**RANGAP1 (Ran GTPase activating protein 1) in Macaca fascicularis [A0A2K5W265]**

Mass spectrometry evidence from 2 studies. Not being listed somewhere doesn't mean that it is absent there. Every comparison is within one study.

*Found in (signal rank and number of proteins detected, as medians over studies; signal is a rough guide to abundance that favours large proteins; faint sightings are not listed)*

• cerebral cortex [rank 1500 of 5300 (1 study)]
• spinal cord [rank 1500 of 5200 (1 study)]
• liver [rank 2800 of 4300 (1 study)]